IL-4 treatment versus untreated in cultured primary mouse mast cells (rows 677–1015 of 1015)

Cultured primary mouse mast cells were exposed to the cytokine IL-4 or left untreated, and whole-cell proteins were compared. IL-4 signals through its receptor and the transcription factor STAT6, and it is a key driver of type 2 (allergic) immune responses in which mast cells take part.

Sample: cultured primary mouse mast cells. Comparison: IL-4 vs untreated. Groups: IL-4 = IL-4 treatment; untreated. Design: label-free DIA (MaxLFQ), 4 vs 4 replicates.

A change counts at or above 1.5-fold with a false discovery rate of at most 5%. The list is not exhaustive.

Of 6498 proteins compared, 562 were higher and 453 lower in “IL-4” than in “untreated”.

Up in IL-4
gene,protein,fold,same direction in,q
Myl6,Myosin light polypeptide 6,1.7x,4/4,0.02
Triap1,TP53-regulated inhibitor of apoptosis 1,1.7x,4/4,0.008
Azi2,5-azacytidine-induced protein 2,1.7x,4/4,0.004
Tvp23b,Golgi apparatus membrane protein TVP23 homolog B,1.7x,3/3,0.03
Hmbs,Porphobilinogen deaminase,1.7x,4/4,0.004
Per1,Period circadian protein homolog 1,1.7x,3/3,0.02
Homer2,Homer protein homolog 2,1.7x,4/4,0.006
Ccdc50,Coiled-coil domain-containing protein 50,1.7x,4/4,0.02
Thumpd2,U6 snRNA (guanine-N(2))-methyltransferase THUMPD2,1.7x,4/4,0.04
Itgav,Integrin alpha-V,1.7x,4/4,0.005
Tom1,Target of Myb1 membrane trafficking protein,1.7x,4/4,0.001
Jund,Transcription factor JunD,1.7x,4/4,0.03
Spns3,Protein spinster homolog 3,1.7x,4/4,0.009
Susd6,Sushi domain-containing protein 6,1.7x,4/4,0.002
Ramac,RNA guanine-N7 methyltransferase activating subunit,1.7x,4/4,0.01
Ccdc43,Coiled-coil domain-containing protein 43,1.7x,4/4,0.009
Eif3j1/Eif3j2,Eukaryotic translation initiation factor 3 subunit J-A,1.7x,4/4,0.005
Eef1d,Elongation factor 1-delta,1.7x,4/4,0.007
Raph1,Ras association (RalGDS/AF-6) and pleckstrin homology domains 1,1.7x,4/4,0.005
Dnajb2,DnaJ homolog subfamily B member 2,1.7x,4/4,0.01
Elob,Elongin-B,1.7x,4/4,0.009
Q5EBG8,Uncharacterized protein C1orf50 homolog,1.7x,4/4,0.02
Itga2b,Integrin alpha-IIb,1.7x,4/4,0.02
Nagpa,N-acetylglucosamine-1-phosphodiester alpha-N-acetylglucosaminidase,1.7x,4/4,0.003
Furin,Furin,1.7x,4/4,0.005
Cenpb,Major centromere autoantigen B,1.7x,4/4,0.02
Anapc13,Anaphase-promoting complex subunit 13,1.7x,4/4,0.02
Pdlim5,PDZ and LIM domain protein 5,1.7x,4/4,0.004
Pik3cd,"Phosphatidylinositol 4,5-bisphosphate 3-kinase catalytic subunit delta isoform",1.7x,4/4,0.01
Ntng2,Netrin-G2,1.7x,4/4,0.01
Yipf5,Protein YIPF5,1.7x,4/4,0.008
4933434E20Rik,RIKEN cDNA 4933434E20 gene,1.7x,4/4,0.02
Psmd4,26S proteasome non-ATPase regulatory subunit 4,1.7x,4/4,0.01
Hvcn1,Voltage-gated hydrogen channel 1,1.7x,4/4,0.04
Il27ra,Interleukin-27 receptor subunit alpha,1.7x,4/4,0.03
C4b,Complement C4-B,1.7x,4/4,0.05
Slc38a1,Sodium-coupled neutral amino acid symporter 1,1.7x,4/4,0.004
Cyb5a,Cytochrome b5,1.7x,4/4,0.009
Msrb2,"Methionine-R-sulfoxide reductase B2, mitochondrial",1.6x,4/4,0.004
Decr1,"2,4-dienoyl-CoA reductase [(3E)-enoyl-CoA-producing], mitochondrial",1.6x,4/4,0.008
Cttn,Src substrate cortactin,1.6x,4/4,0.009
Fam117b,Protein FAM117B,1.6x,4/4,0.03
Rcn1,Reticulocalbin-1,1.6x,4/4,0.005
Rrbp1,Ribosome-binding protein 1,1.6x,4/4,0.01
Glcci1,Glucocorticoid-induced transcript 1 protein,1.6x,4/4,0.02
Hdgf,Hepatoma-derived growth factor,1.6x,4/4,0.02
Qsox1,Sulfhydryl oxidase 1,1.6x,4/4,0.02
Selenof,Selenoprotein F,1.6x,4/4,0.01
Cd55,"Complement decay-accelerating factor, GPI-anchored",1.6x,4/4,0.01
Nap1l1,Nucleosome assembly protein 1-like 1,1.6x,4/4,0.03
Nfu1,"NFU1 iron-sulfur cluster scaffold homolog, mitochondrial",1.6x,4/4,0.01
Stx12,Syntaxin-12,1.6x,4/4,0.009
Rpl29,Large ribosomal subunit protein eL29,1.6x,4/4,0.008
Iws1,Protein IWS1 homolog,1.6x,4/4,0.02
Ptprj,Receptor-type tyrosine-protein phosphatase eta,1.6x,4/4,0.001
Cd99l2,CD99 antigen-like protein 2,1.6x,4/4,0.009
Dnah17,Dynein axonemal heavy chain 17,1.6x,4/4,0.009
Nucb2,Nucleobindin-2,1.6x,4/4,0.005
Slc30a1,Proton-coupled zinc antiporter SLC30A1,1.6x,4/4,0.01
Cd244,Natural killer cell receptor 2B4,1.6x,4/4,0.004
Fam110c,Protein FAM110C,1.6x,4/4,0.008
Mns1,Meiosis-specific nuclear structural protein 1,1.6x,4/4,0.02
Rps19,Small ribosomal subunit protein eS19,1.6x,4/4,0.03
Txndc12,Thioredoxin domain-containing protein 12,1.6x,4/4,0.009
Atp8a1,Phospholipid-transporting ATPase IA,1.6x,4/4,0.02
Limd2,LIM domain-containing protein 2,1.6x,4/4,0.005
Creld2,Protein disulfide isomerase Creld2,1.6x,4/4,0.01
Adcy7,Adenylate cyclase type 7,1.6x,4/4,0.006
Eif5a,Eukaryotic translation initiation factor 5A-1,1.6x,4/4,0.03
Polr2m,DNA-directed RNA polymerase II subunit GRINL1A,1.6x,4/4,0.02
Sigirr,Single Ig IL-1-related receptor,1.6x,4/4,0.003
Bet1,BET1 homolog,1.6x,4/4,0.007
Srsf7,Serine/arginine-rich splicing factor 7,1.6x,4/4,0.03
Ubxn7,UBX domain-containing protein 7,1.6x,4/4,0.002
Grap2,GRB2-related adaptor protein 2,1.6x,4/4,0.005
Ifnar2,Interferon alpha/beta receptor 2,1.6x,4/4,0.003
Hdac6,Protein deacetylase HDAC6,1.6x,4/4,0.003
Caprin1,Caprin-1,1.6x,4/4,0.03
Slc45a3,Solute carrier family 45 member 3,1.6x,4/4,0.02
Bag3,BAG family molecular chaperone regulator 3,1.6x,4/4,0.01
Scarb1,Scavenger receptor class B member 1,1.6x,4/4,0.006
Pwwp2b,PWWP domain-containing protein 2B,1.6x,4/4,0.04
Epb41l2,Band 4.1-like protein 2,1.6x,4/4,0.005
Srsf6,Serine/arginine-rich splicing factor 6,1.6x,4/4,0.02
Cst7,Cystatin-F,1.6x,4/4,0.03
Rwdd1,RWD domain-containing protein 1,1.6x,4/4,0.009
Glul,Glutamine synthetase,1.6x,4/4,0.007
Mcfd2,Multiple coagulation factor deficiency protein 2 homolog,1.6x,4/4,0.02
Bsdc1,BSD domain-containing protein 1,1.6x,4/4,0.003
Bloc1s4,Biogenesis of lysosome-related organelles complex 1 subunit 4,1.6x,4/4,0.009
Pfdn6,Prefoldin subunit 6,1.6x,4/4,0.02
Slc3a2,Amino acid transporter heavy chain SLC3A2,1.6x,4/4,0.006
Dbi,Acyl-CoA-binding protein,1.6x,4/4,0.01
Ubl4a,Ubiquitin-like protein 4A,1.6x,4/4,0.03
Xpnpep1,Xaa-Pro aminopeptidase 1,1.6x,4/4,0.006
Gm45062,UMAP1-MVP12-associated (UMA) domain-containing 1,1.6x,4/4,0.04
Lrrc57,Leucine-rich repeat-containing protein 57,1.6x,4/4,0.004
Slc39a6,Zinc transporter ZIP6,1.6x,4/4,0.006
Wipf1,WAS/WASL-interacting protein family member 1,1.6x,4/4,0.01
Cmc2,COX assembly mitochondrial protein 2 homolog,1.6x,4/4,0.02
Nup153,Nuclear pore complex protein Nup153,1.6x,4/4,0.03
Vbp1,Prefoldin subunit 3,1.6x,4/4,0.02
Golim4,Golgi integral membrane protein 4,1.6x,4/4,0.002
Aoah,Acyloxyacyl hydrolase,1.6x,4/4,0.01
Rplp2,Large ribosomal subunit protein P2,1.6x,4/4,0.03
Mrtfb,Myocardin-related transcription factor B,1.6x,4/4,0.007
Emilin1,EMILIN-1,1.6x,4/4,0.009
Rps12,Small ribosomal subunit protein eS12,1.6x,4/4,0.04
Ankh,Mineralization regulator ANKH,1.6x,4/4,0.01
Evi5,Ecotropic viral integration site 5 protein,1.6x,4/4,0.01
Snap23,Synaptosomal-associated protein 23,1.6x,4/4,0.01
Cetn4,Centrin-4,1.6x,4/4,0.04
Malsu1,Mitochondrial assembly of ribosomal large subunit protein 1,1.6x,4/4,0.03
Gtf2e2,General transcription factor IIE subunit 2,1.6x,4/4,0.02
Rad23b,UV excision repair protein RAD23 homolog B,1.6x,4/4,0.009
Fkbp7,Peptidyl-prolyl cis-trans isomerase FKBP7,1.6x,4/4,0.02
Akr1c13,Aldo-keto reductase family 1 member C13,1.6x,4/4,0.02
Washc2,WASH complex subunit 2,1.6x,4/4,0.02
Abl1,Tyrosine-protein kinase ABL1,1.6x,4/4,0.002
Ube2h,Ubiquitin-conjugating enzyme E2 H,1.6x,4/4,0.009
Smap1,Stromal membrane-associated protein 1,1.6x,4/4,0.002
Arl2bp,ADP-ribosylation factor-like protein 2-binding protein,1.6x,4/4,0.03
Pdia4,Protein disulfide-isomerase A4,1.6x,4/4,0.002
Rps10,Small ribosomal subunit protein eS10,1.6x,4/4,0.01
Atg13,Autophagy-related protein 13,1.6x,4/4,0.03
Calhm2,Calcium homeostasis modulator protein 2,1.6x,4/4,0.004
Slc2a3,"Solute carrier family 2, facilitated glucose transporter member 3",1.6x,4/4,0.007
Trafd1,TRAF-type zinc finger domain-containing protein 1,1.6x,4/4,0.02
Rell1,RELT-like protein 1,1.6x,4/4,0.005
Stip1,Stress-induced-phosphoprotein 1,1.6x,4/4,0.02
Dctn2,Dynactin subunit 2,1.6x,4/4,0.005
Sp4,Transcription factor Sp4,1.6x,4/4,0.02
Rps15,Small ribosomal subunit protein uS19,1.6x,4/4,0.03
Slc20a1,Sodium-dependent phosphate transporter 1,1.6x,4/4,0.008
Enpp4,Bis(5'-adenosyl)-triphosphatase enpp4,1.6x,4/4,0.007
Notch2,Neurogenic locus notch homolog protein 2,1.6x,4/4,0.005
Med21,Mediator of RNA polymerase II transcription subunit 21,1.6x,4/4,0.03
Rab1a,Ras-related protein Rab-1A,1.6x,4/4,0.007
Abcc4,ATP-binding cassette sub-family C member 4,1.6x,4/4,0.02
Irag2,"Inositol 1,4,5-triphosphate receptor associated 2",1.6x,4/4,0.003
Maco1,Macoilin,1.6x,4/4,0.03
Itch,E3 ubiquitin-protein ligase Itchy,1.6x,4/4,0.005
Snap47,Synaptosomal-associated protein 47,1.6x,4/4,0.01
Nfyb,Nuclear transcription factor Y subunit beta,1.6x,4/4,0.03
Lpar1,Lysophosphatidic acid receptor 1,1.6x,4/4,0.03
Erbin,Erbin,1.6x,4/4,0.002
Lasp1,LIM and SH3 domain protein 1,1.6x,4/4,0.04
Crkl,Crk-like protein,1.6x,4/4,0.02
Erh,Enhancer of rudimentary homolog,1.6x,4/4,0.04
Tomm34,Mitochondrial import receptor subunit TOM34,1.6x,4/4,0.005
Rmdn3,Regulator of microtubule dynamics protein 3,1.6x,4/4,0.003
Tnk2,Activated CDC42 kinase 1,1.6x,4/4,0.03
Tut4,Terminal uridylyltransferase 4,1.6x,4/4,0.02
Frmpd1,FERM and PDZ domain-containing protein 1,1.6x,4/4,0.009
Colec12,Collectin-12,1.6x,4/4,0.004
Gab2,GRB2-associated-binding protein 2,1.6x,4/4,0.02
Cr1l,Complement component receptor 1-like protein,1.6x,4/4,0.009
Naa10,N-alpha-acetyltransferase 10,1.6x,4/4,0.02
Sgms2,Phosphatidylcholine:ceramide cholinephosphotransferase 2,1.6x,4/4,0.04
Sash3,SAM and SH3 domain-containing protein 3,1.5x,4/4,0.04
Adipor1,Adiponectin receptor protein 1,1.5x,4/4,0.03
P4hb,Protein disulfide-isomerase,1.5x,4/4,0.006
Rnf114,E3 ubiquitin-protein ligase RNF114,1.5x,4/4,0.009
Irf9,Interferon regulatory factor 9,1.5x,4/4,0.002
Vamp4,Vesicle-associated membrane protein 4,1.5x,4/4,0.03
Dag1,Dystroglycan 1,1.5x,4/4,0.02
Chp1,Calcineurin B homologous protein 1,1.5x,4/4,0.005
Ddhd2,Triacylglycerol hydrolase DDHD2,1.5x,4/4,0.004
Txndc15,Thioredoxin domain-containing protein 15,1.5x,4/4,0.004
Crlf2,Cytokine receptor-like factor 2,1.5x,4/4,0.004
Ubap1,Ubiquitin-associated protein 1,1.5x,4/4,0.005
Sema4b,Semaphorin-4B,1.5x,4/4,0.01
Daxx,Death domain-associated protein 6,1.5x,4/4,0.03
Lmbrd1,Lysosomal cobalamin transport escort protein LMBD1,1.5x,4/4,0.02
Ctsg,Cathepsin G,1.5x,4/4,0.03
Mospd2,Motile sperm domain-containing protein 2,1.5x,4/4,0.04
Clns1a,Methylosome subunit pICln,1.5x,4/4,0.02
Commd9,COMM domain-containing protein 9,1.5x,4/4,0.009
Stat4,Signal transducer and activator of transcription 4,1.5x,4/4,0.008
Dctn5,Dynactin subunit 5,1.5x,4/4,0.03
Spn,Leukosialin,1.5x,4/4,0.007
Ppt2,Lysosomal thioesterase PPT2,1.5x,4/4,0.02
Mia2,Melanoma inhibitory activity protein 2,1.5x,4/4,0.01
Rgs19,Regulator of G-protein signaling 19,1.5x,4/4,0.03
Map1lc3b,Microtubule-associated protein 1 light chain 3 beta,1.5x,4/4,0.02
H2-D1,"H-2 class I histocompatibility antigen, D-B alpha chain",1.5x,4/4,0.004
Atp5mf,"ATP synthase F(0) complex subunit f, mitochondrial",1.5x,4/4,0.03
Slain2,SLAIN motif-containing protein 2,1.5x,4/4,0.02
Cd37,Leukocyte antigen CD37,1.5x,4/4,0.02
Canx,Calnexin,1.5x,4/4,0.004
Reep5,Receptor expression-enhancing protein 5,1.5x,4/4,0.03
Nedd8,Ubiquitin-like protein NEDD8,1.5x,4/4,0.007
Nrbf2,Nuclear receptor-binding factor 2,1.5x,4/4,0.02
Atp5pd,"ATP synthase peripheral stalk subunit d, mitochondrial",1.5x,4/4,0.02
Txndc9,Thioredoxin domain-containing protein 9,1.5x,4/4,0.03
Atp6v1e1,V-type proton ATPase subunit E 1,1.5x,4/4,0.009
Sqstm1,Sequestosome-1,1.5x,4/4,0.009
Stx3,Syntaxin-3,1.5x,4/4,0.01
Arfgap3,ADP-ribosylation factor GTPase-activating protein 3,1.5x,4/4,0.02
Ahr,Aryl hydrocarbon receptor,1.5x,4/4,0.01
Enah,Protein enabled homolog,1.5x,4/4,0.005
Mcoln1,Mucolipin-1,1.5x,4/4,0.01
Nectin1,Nectin-1,1.5x,4/4,0.04
Mgmt,Methylated-DNA--protein-cysteine methyltransferase,1.5x,4/4,0.02
Bcl10,B-cell lymphoma/leukemia 10,1.5x,4/4,0.03
Fbxo9,F-box only protein 9,1.5x,4/4,0.03
Inpp4b,"Type II inositol 3,4-bisphosphate 4-phosphatase",1.5x,4/4,0.003
Arpin,Arpin,1.5x,4/4,0.02
Tmf1,TATA element modulatory factor,1.5x,4/4,0.01
R3hdm4,R3H domain-containing protein 4,1.5x,4/4,0.004
Bcl7b,B-cell CLL/lymphoma 7 protein family member B,1.5x,4/4,0.01
Glmp,Glycosylated lysosomal membrane protein,1.5x,4/4,0.004
Gid8,Glucose-induced degradation protein 8 homolog,1.5x,4/4,0.009
Vamp3,Vesicle-associated membrane protein 3,1.5x,4/4,0.006
Cbr3,Carbonyl reductase [NADPH] 3,1.5x,4/4,0.03
Stx4,Syntaxin-4,1.5x,4/4,0.003
Borcs7,BLOC-1-related complex subunit 7,1.5x,4/4,0.01
Bag1,BAG family molecular chaperone regulator 1,1.5x,4/4,0.009
Plekho2,Pleckstrin homology domain-containing family O member 2,1.5x,4/4,0.009
Coprs,Coordinator of PRMT5 and differentiation stimulator,1.5x,4/4,0.04
Kcna2,Potassium voltage-gated channel subfamily A member 2,1.5x,4/4,0.007
Pex14,Peroxisomal membrane protein PEX14,1.5x,4/4,0.006

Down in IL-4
symbol,protein name,fold,same direction in,q
Cdc73,Parafibromin,1.6x,4/4,0.009
Ric8a,Chaperone Ric-8A,1.6x,4/4,0.008
Rpp30,Ribonuclease P protein subunit p30,1.6x,4/4,0.01
Washc4,WASH complex subunit 4,1.6x,4/4,0.02
Toe1,Target of EGR1 protein 1,1.6x,4/4,0.008
Dcun1d5,DCN1-like protein 5,1.6x,4/4,0.02
Brd1,Bromodomain-containing protein 1,1.6x,4/4,0.02
Cdc123,Translation initiation factor eIF2 assembly protein,1.6x,4/4,0.009
Smchd1,Structural maintenance of chromosomes flexible hinge domain-containing protein 1,1.6x,4/4,0.02
Smarcal1,SWI/SNF-related matrix-associated actin-dependent regulator of chromatin subfamily A-like protein 1,1.6x,4/4,0.003
Telo2,Telomere length regulation protein TEL2 homolog,1.6x,4/4,0.05
Papss1,Bifunctional 3'-phosphoadenosine 5'-phosphosulfate synthase 1,1.6x,4/4,0.02
Ddx54,ATP-dependent RNA helicase DDX54,1.6x,4/4,0.004
Ndufa9,"NADH dehydrogenase [ubiquinone] 1 alpha subcomplex subunit 9, mitochondrial",1.6x,4/4,0.01
Mis12,Protein MIS12 homolog,1.6x,4/4,0.03
Mocs3,Adenylyltransferase and sulfurtransferase MOCS3,1.6x,4/4,0.02
Arsk,Arylsulfatase K,1.6x,4/4,0.03
Mon2,Protein MON2 homolog,1.6x,4/4,0.03
Cdk1,Cyclin-dependent kinase 1,1.6x,4/4,0.002
Ccna2,Cyclin-A2,1.6x,4/4,0.02
Kifc5b,Kinesin-like protein,1.6x,4/4,0.02
Med6,Mediator of RNA polymerase II transcription subunit 6,1.6x,4/4,0.03
Taf6,Transcription initiation factor TFIID subunit 6,1.6x,4/4,0.008
Ndufa6,NADH dehydrogenase [ubiquinone] 1 alpha subcomplex subunit 6,1.6x,4/4,0.03
Samhd1,Deoxynucleoside triphosphate triphosphohydrolase SAMHD1,1.6x,4/4,0.002
Stk11ip,Serine/threonine-protein kinase 11-interacting protein,1.6x,4/4,0.04
Myh14,Myosin-14,1.6x,4/4,0.002
Znf513,Zinc finger protein 513,1.6x,4/4,0.02
Kif4,Chromosome-associated kinesin KIF4,1.6x,4/4,0.03
Rbm12b2,RNA-binding protein 12B-B,1.6x,4/4,0.009
Dtymk,Thymidylate kinase,1.6x,4/4,0.005
Mtr,Methionine synthase,1.6x,4/4,0.01
Ruvbl1,RuvB-like 1,1.6x,4/4,0.02
Ift22,Intraflagellar transport protein 22 homolog,1.6x,4/4,0.008
Pi4ka,Phosphatidylinositol 4-kinase alpha,1.6x,4/4,0.02
Smarca4,SWI/SNF-related matrix-associated actin-dependent regulator of chromatin subfamily A member 4,1.6x,4/4,0.006
Cbx4,E3 SUMO-protein ligase CBX4,1.6x,4/4,0.04
Gtf3c5,General transcription factor 3C polypeptide 5,1.6x,4/4,0.004
Parp2,Poly [ADP-ribose] polymerase 2,1.6x,4/4,0.02
Prim2,DNA primase large subunit,1.6x,4/4,0.005
Rpl7l1,Large ribosomal subunit protein uL30-like 1,1.6x,4/4,0.04
Polr2a,DNA-directed RNA polymerase II subunit RPB1,1.6x,4/4,0.008
Ctr9,RNA polymerase-associated protein CTR9 homolog,1.6x,4/4,0.01
Ddx56,Probable ATP-dependent RNA helicase DDX56,1.6x,4/4,0.01
Pilrb,Paired immunoglobulin-like type 2 receptor beta,1.6x,4/4,0.01
Oga,Protein O-GlcNAcase,1.6x,4/4,0.02
Sorbs2,Sorbin and SH3 domain-containing protein 2,1.6x,4/4,0.04
Anapc5,Anaphase-promoting complex subunit 5,1.6x,4/4,0.03
Acsf2,"Medium-chain acyl-CoA ligase ACSF2, mitochondrial",1.6x,4/4,0.04
Myh10,Myosin-10,1.6x,4/4,0.002
Rpp25,Ribonuclease P protein subunit p25,1.6x,4/4,0.04
Nudcd1,NudC domain-containing protein 1,1.6x,4/4,0.008
Anapc4,Anaphase-promoting complex subunit 4,1.6x,4/4,0.03
Dqx1,ATP-dependent RNA helicase homolog DQX1,1.6x,4/4,0.04
Mcm4,DNA replication licensing factor MCM4,1.6x,4/4,0.004
Nelfcd,Negative elongation factor D,1.6x,4/4,0.03
Acad9,"Complex I assembly factor ACAD9, mitochondrial",1.6x,4/4,0.04
Kdm2a,Lysine-specific demethylase 2A,1.6x,4/4,0.02
Prc1,Protein regulator of cytokinesis 1,1.6x,4/4,0.008
Aaas,Aladin,1.6x,4/4,0.03
Ints1,Integrator complex subunit 1,1.6x,4/4,0.02
Gas7,Growth arrest-specific protein 7,1.5x,4/4,0.002
Idh2,"Isocitrate dehydrogenase [NADP], mitochondrial",1.5x,4/4,0.02
Polr1a,DNA-directed RNA polymerase I subunit RPA1,1.5x,4/4,0.009
Vac14,Protein VAC14 homolog,1.5x,4/4,0.02
Cnrip1,CB1 cannabinoid receptor-interacting protein 1,1.5x,3/3,0.05
Ddx18,ATP-dependent RNA helicase DDX18,1.5x,4/4,0.007
Pla2g4a,Cytosolic phospholipase A2,1.5x,4/4,0.02
Brpf1,Peregrin,1.5x,4/4,0.03
Hdhd3,Haloacid dehalogenase-like hydrolase domain-containing protein 3,1.5x,3/3,0.05
Top2b,DNA topoisomerase 2-beta,1.5x,4/4,0.005
Tspan14,Tetraspanin-14,1.5x,4/4,0.03
Sugp2,SURP and G-patch domain-containing protein 2,1.5x,4/4,0.01
Usp39,Ubiquitin carboxyl-terminal hydrolase 39,1.5x,4/4,0.008
Cnot11,CCR4-NOT transcription complex subunit 11,1.5x,4/4,0.01
Epdr1,Mammalian ependymin-related protein 1,1.5x,4/4,0.04
Churc1,Protein Churchill,1.5x,4/4,0.006
Pilrb2,Paired immunoglobulin-like type 2 receptor beta-2,1.5x,4/4,0.05
Rrp12,RRP12-like protein,1.5x,4/4,0.02
RO60,RNA-binding protein Ro60,1.5x,4/4,0.008
Pdcd7,Programmed cell death protein 7,1.5x,4/4,0.02
Tango2,Transport and Golgi organization 2 homolog,1.5x,4/4,0.01
Cnot8,CCR4-NOT transcription complex subunit 8,1.5x,4/4,0.008
Pds5b,Sister chromatid cohesion protein PDS5 homolog B,1.5x,4/4,0.01
Hemk2,Methyltransferase HEMK2,1.5x,4/4,0.02
Btbd8,BTB/POZ domain-containing protein 8,1.5x,4/4,0.04
Tgs1,Trimethylguanosine synthase,1.5x,4/4,0.008
Ppox,Protoporphyrinogen oxidase,1.5x,4/4,0.05
Gbp2,Guanylate-binding protein 2,1.5x,4/4,0.02
Dhrs7,Dehydrogenase/reductase SDR family member 7,1.5x,4/4,0.05
Prmt3,Protein arginine N-methyltransferase 3,1.5x,4/4,0.008
Ppan,Suppressor of SWI4 1 homolog,1.5x,4/4,0.01
Lratd2,LRAT domain-containing 1,1.5x,3/3,0.05
Celf1,CUGBP Elav-like family member 1,1.5x,4/4,0.007
Usp7,Ubiquitin carboxyl-terminal hydrolase 7,1.5x,4/4,0.007
Myo1e,Unconventional myosin-Ie,1.5x,4/4,0.002
Nsmce3,Non-structural maintenance of chromosomes element 3 homolog,1.5x,4/4,0.02
Asf1a,Histone chaperone ASF1A,1.5x,4/4,0.02
Pcca,"Propionyl-CoA carboxylase alpha chain, mitochondrial",1.5x,4/4,0.01
Gls,"Glutaminase kidney isoform, mitochondrial",1.5x,4/4,0.02
Camk2g,Calcium/calmodulin-dependent protein kinase type II subunit gamma,1.5x,4/4,0.02
Fgd3,"FYVE, RhoGEF and PH domain-containing protein 3",1.5x,4/4,0.002
Sae1,SUMO-activating enzyme subunit 1,1.5x,4/4,0.01
Rbbp7,Histone-binding protein RBBP7,1.5x,4/4,0.01
Mrpl44,Large ribosomal subunit protein mL44,1.5x,4/4,0.03
Supt16h,FACT complex subunit SPT16,1.5x,4/4,0.03
Pogz,Pogo transposable element with ZNF domain,1.5x,4/4,0.01
Ttc27,Tetratricopeptide repeat protein 27,1.5x,4/4,0.01
Pck2,"Phosphoenolpyruvate carboxykinase [GTP], mitochondrial",1.5x,4/4,0.02
Nmd3,60S ribosomal export protein NMD3,1.5x,4/4,0.03
Pstpip1,Proline-serine-threonine phosphatase-interacting protein 1,1.5x,4/4,0.005
Ncoa5,Nuclear receptor coactivator 5,1.5x,4/4,0.008
Myadm,Myeloid-associated differentiation marker,1.5x,4/4,0.02
Pibf1,Progesterone immunomodulatory-binding factor 1,1.5x,4/4,0.01
Ndufv1,"NADH dehydrogenase [ubiquinone] flavoprotein 1, mitochondrial",1.5x,4/4,0.04
Shoc2,Leucine-rich repeat protein SHOC-2,1.5x,4/4,0.05
Agk,"Acylglycerol kinase, mitochondrial",1.5x,4/4,0.04